## Proteins co-immunoprecipitated with PPAT from human MTHFD1 K56R cells

PPAT (amidophosphoribosyltransferase) catalyses the first committed step of de novo purine synthesis, converting PRPP to phosphoribosylamine. It was immunoprecipitated with an antibody from cells carrying an engineered K56R mutation in the folate enzyme MTHFD1, which supplies one-carbon units to purine synthesis. Captures were compared with those from a rabbit IgG control antibody.

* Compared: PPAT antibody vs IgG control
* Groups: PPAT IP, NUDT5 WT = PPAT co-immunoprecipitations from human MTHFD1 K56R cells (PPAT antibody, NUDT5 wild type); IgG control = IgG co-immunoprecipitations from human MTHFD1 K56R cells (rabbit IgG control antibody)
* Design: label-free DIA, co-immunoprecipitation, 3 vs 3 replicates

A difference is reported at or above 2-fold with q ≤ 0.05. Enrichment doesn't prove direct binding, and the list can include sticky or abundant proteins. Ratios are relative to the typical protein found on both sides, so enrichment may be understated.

Of 1650 proteins compared, 33 were enriched.

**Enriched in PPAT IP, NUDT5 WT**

| Symbol | Name | Fold | Replicates agreeing | q |
| --- | --- | --- | --- | --- |
| PPAT | Amidophosphoribosyltransferase | 130-fold | 3/3 | 7e-05 |
| NUDT5 | ADP-sugar pyrophosphatase | 18-fold | 3/3 | 0.003 |
| TRIM27 | Zinc finger protein RFP | 17-fold | 3/3 | 0.02 |
| TRIM21 | E3 ubiquitin-protein ligase TRIM21 | 12-fold | 3/3 | 0.003 |
| PNN | Pinin | 12-fold | 3/3 | 0.02 |
| EIF4A3 | Eukaryotic initiation factor 4A-III | 8.1-fold | 3/3 | 0.01 |
| RBM8A | RNA-binding protein 8A | 7.5-fold | 3/3 | 0.02 |
| ACIN1 | Apoptotic chromatin condensation inducer in the nucleus | 5.9-fold | 3/3 | 0.03 |
| RNPS1 | RNA-binding protein with serine-rich domain 1 | 5.2-fold | 3/3 | 0.02 |
| SCML2 | Sex comb on midleg-like protein 2 | 4.6-fold | 3/3 | 0.03 |
| THRAP3 | Thyroid hormone receptor-associated protein 3 | 4.1-fold | 3/3 | 0.04 |
| ZYX | Zyxin | 3.9-fold | 3/3 | 0.01 |
| DDB1 | DNA damage-binding protein 1 | 2.8-fold | 3/3 | 0.02 |
| ST13 | Hsc70-interacting protein | 2.2-fold | 3/3 | 0.02 |
| TFRC | Transferrin receptor protein 1 | 2.1-fold | 3/3 | 0.02 |

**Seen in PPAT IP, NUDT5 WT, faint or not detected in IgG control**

| Gene | Description | Replicates detected |
| --- | --- | --- |
| TAOK1 | Serine/threonine-protein kinase TAO1 | 3/3 |
| TRIM33 | E3 ubiquitin-protein ligase TRIM33 | 3/3 |
| ZSCAN29 | Zinc finger and SCAN domain-containing protein 29 | 3/3 |
| DDA1 | DET1- and DDB1-associated protein 1 | 3/3 |
| THOC1 | THO complex subunit 1 | 3/3 |
| FAM171A2 | Protein FAM171A2 | 3/3 |
| HUWE1 | E3 ubiquitin-protein ligase HUWE1 | 3/3 |
| TRIM24 | Transcription intermediary factor 1-alpha | 3/3 |
| GORASP2 | Golgi reassembly-stacking protein 2 | 3/3 |
| PCNT | Pericentrin | 3/3 |
| TAOK3 | Serine/threonine-protein kinase TAO3 | 3/3 |
| ZNRD2 | Protein ZNRD2 | 3/3 |
| CTNNB1 | Catenin beta-1 | 3/3 |
| TAF5 | Transcription initiation factor TFIID subunit 5 | 3/3 |
| ARHGEF1 | Rho guanine nucleotide exchange factor 1 | 3/3 |
| ATRX | Transcriptional regulator ATRX | 3/3 |
| ZC3H14 | Zinc finger CCCH domain-containing protein 14 | 3/3 |
| THOC5 | THO complex subunit 5 | 3/3 |

NUDT5 is among the most enriched proteins after PPAT itself. Several exon junction complex components (EIF4A3, RBM8A, RNPS1, PNN, ACIN1) and TRIM-family ligases also stand out; these are frequent binders in antibody pull-downs and may not be specific PPAT partners.